## LAPTM4B – Lysosomal-associated transmembrane protein 4B, Homo sapiens

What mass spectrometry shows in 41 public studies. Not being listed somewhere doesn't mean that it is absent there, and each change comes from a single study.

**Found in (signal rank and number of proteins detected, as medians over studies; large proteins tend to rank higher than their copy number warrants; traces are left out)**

D283 Med cells — rank 1700 of 9600 (1 study)
IMR-90 cells — rank 1600 of 7500 (1 study)
MelJuSo cells — rank 1900 of 6700 (1 study)
Ewing sarcoma cells — rank 2500 of 7300 (1 study)
MIA PaCa-2 cells — rank 3300 of 8600 (1 study)
ECRF24 cells — rank 2300 of 3300 (1 study)
induced pluripotent stem cells — rank 3600 of 7900 (4 studies, 3300 to 4100)
Flp-In 293 cells — rank 3600 of 7700 (1 study)
melanoma cells — rank 3900 of 7400 (1 study)
trophectoderm-like cells — rank 4700 of 8600 (1 study)
SW1463 cells — rank 4800 of 8600 (1 study)
HEK293 cells — rank 4500 of 7400 (4 studies, 1800 to 5200)
HAP1 cells — rank 4600 of 7600 (1 study)
iPSC-derived cardiomyocytes — rank 5800 of 11000 (1 study)
embryonic stem cells — rank 4600 of 6900 (1 study)
A549 cells — rank 5000 of 7500 (3 studies, 4000 to 5200)
Huh7 cells — rank 5900 of 10000 (2 studies, 5500 to 6200)
BT-549 cells — rank 4800 of 7000 (1 study)

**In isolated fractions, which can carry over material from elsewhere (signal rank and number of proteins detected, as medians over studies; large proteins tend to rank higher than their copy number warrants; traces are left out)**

IMR-90 cells, insoluble fraction — rank 420 of 7300 (1 study)
SK-N-BE(2)-C cells, plasma membrane — rank 880 of 4900 (1 study)
HEK293T cells, lysosomes — rank 640 of 2600 (1 study)
NGP cells, plasma membrane — rank 1200 of 5500 (1 study)
NB-EBC1 cells, plasma membrane — rank 1400 of 5000 (1 study)
IMR-90 cells, soluble fraction — rank 1700 of 7100 (1 study)

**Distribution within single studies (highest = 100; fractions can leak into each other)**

pleura cancer cell lines 100, endometrium cancer cell lines 54, central nervous system cancer cell lines 53, soft tissue cancer cell lines 50, down to thyroid cancer cells 13
SK-MEL-3 cells 100, SH-4 cells 68, G-361 cells 28, SK-MEL-1 cells 27, down to A375 cells 4

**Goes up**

human HCC827 lung adenocarcinoma cells | gefitinib-resistant HCC827/GR vs parental HCC827 | 1.6-fold (n=3)
human HCT-116 colon cancer cells | CB039 (24 h) vs DMSO | 2.5-fold (n=4)
human HCT-116 colon cancer cells | CB093 (24 h) vs DMSO | 2-fold (n=4)
human HEK-293 cells | ferric ammonium citrate vs vehicle | 2.6-fold (n=3)
lysosomes purified from human HEK293T cells | LYSET knockout vs wild type | 3.1-fold (n=3)
human Huh7 hepatoma cells | 1 mM FAC vs untreated | 1.9-fold (n=4)
human Huh7 hepatoma cells | 10 mM FAC vs untreated | 4.2-fold (n=4)
human Huh7 hepatoma cells | 10 mM FAC with copper vs untreated | 2.9-fold (n=4)
human iPSC-derived (KOLF2.1J) neurons differentiated for 21 days | H1N1 (MOI 5, 5 days) vs mock infection | 1.6-fold (n=3)
lysosomes isolated by Lyso-IP from human K562 CRISPRi cells (total lysosomal extract) | MYLIP knockdown vs non-targeting control | 2.4-fold (n=3)
lysosomes isolated by Lyso-IP from human K562 CRISPRi cells (total lysosomal extract) | ATP6V1E1 knockdown vs non-targeting control | 4.3-fold (n=3)
human OCI-Ly7 diffuse large B cell lymphoma cells | EZH2 inhibitor vs DMSO | 2.3-fold (n=4)
human SH-SY5Y neuroblastoma cells | differentiation for 10 days vs undifferentiated, wild type | 3.9-fold (n=3)
small extracellular vesicles from human triple-negative breast cancer cells | chloroquine vs untreated, both in MAP1LC3B knockout | 2-fold (n=2)

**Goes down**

embryoid bodies differentiated from human HS980 embryonic stem cells vs human HS980 embryonic stem cells | embryoid body differentiation vs undifferentiated stem cells | 3.1-fold (n=3)
human HCT116 cells with auxin-inducible degron-tagged UPF1 | auxin-induced UPF1 depletion (12 h) vs DMSO | 1.5-fold (n=3)
human HEK293 cells | ATP5F1B knockout vs wild type | 1.7-fold (n=3)
human HEK293 cells | SDHA knockout vs control | 2.5-fold (n=3)
extracellular vesicles from human HEK-293T cells | TSPAN2 overexpression vs CD63 overexpression | 17-fold (n=3)
NP-40-insoluble fraction of human IMR90 lung fibroblasts | replicative senescent vs proliferative | 2.1-fold (n=4)
NP-40-insoluble fraction of human IMR90 lung fibroblasts | replicative senescent vs proliferative, both ATP-supplemented | 1.6-fold (n=4)
NP-40-soluble fraction of human IMR90 lung fibroblasts | replicative senescent vs proliferative | 2.1-fold (n=4)
NP-40-soluble fraction of human IMR90 lung fibroblasts | replicative senescent vs proliferative, both ATP-supplemented | 1.9-fold (n=4)
total lysate of human IMR90 lung fibroblasts | replicative senescent vs proliferative | 1.9-fold (n=4)
proliferative early-passage human IMR90 lung fibroblasts | Inflachromene (5 days) vs untreated | 3-fold (n=3)
proliferative early-passage human IMR90 lung fibroblasts | serum starvation (0.01% FBS, 1 day) vs complete medium | 1.9-fold (n=3)
human IMR90 lung fibroblasts | replicative senescence vs proliferative | 1.6-fold (n=4)
human IMR90 lung fibroblasts | replicative senescence vs proliferative, both treated with 8 uM Bortezomib for 4 h | 1.8-fold (n=4)
human hiPSC-derived Ngn2-induced neurons vs human hiPSCs | Ngn2-induced neurons (18 days) vs hiPSCs | 14-fold (n=2)
human induced pluripotent stem cells differentiated into keratinocytes in culture | day 17 of differentiation vs day 0 | 5.1-fold (n=5)
human naive pluripotent stem cells differentiated in 2D culture toward trophectoderm | 2% DMSO vs N2B27 medium without DMSO | 2.4-fold

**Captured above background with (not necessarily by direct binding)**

acyl-biotin exchange pull-downs from human HEK293T cells | with hydroxylamine vs without hydroxylamine | quantified only in with hydroxylamine (n=2)
click chemistry streptavidin pull-downs (hydroxylamine eluted) from human HEK293T cells | alk-16 labelling vs DMSO, both hydroxylamine eluted | quantified only in alk-16 (n=3)

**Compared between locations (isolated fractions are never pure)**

Homo sapiens | hiPS cells vs HEK293 cells, both carrying inducible KRAB-dCas9 | 3.5-fold higher (n=3)